Title: Pseudomonas putida PP_4535 (DUF3732 domain-containing protein)

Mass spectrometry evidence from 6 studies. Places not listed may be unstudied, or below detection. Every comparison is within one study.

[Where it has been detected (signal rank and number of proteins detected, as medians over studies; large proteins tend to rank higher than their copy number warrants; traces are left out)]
• cultured cells  rank 1400 of 2200 (5 studies, 1000 to 2300)

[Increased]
• 50 uM PQQ vs DMSO, start-phase culture [Pseudomonas putida KT2440 cells]: 1.6-fold (n=4)

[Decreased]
• acetate vs glucose as carbon source [Pseudomonas putida KT2440 wild-type strain cultures]: quantified only in WT glucose (n=3)
• evolved strain LSM1 vs parental strain JE3692, both in high sugar mixture medium [cells of engineered Pseudomonas putida KT2440 strains]: quantified only in Parental sugar mix (n=4)
• 24 h vs 8 h in deepwell plates [Pseudomonas putida KT2440 engineered strain 2595]: 14-fold (n=3)
• 48 h vs 8 h in deepwell plates [Pseudomonas putida KT2440 engineered strain 2595]: quantified only in deepwell 8 h (n=3)
• 48 h vs 8 h in tubes [Pseudomonas putida KT2440 engineered strain 2595]: quantified only in tube 8 h (n=3)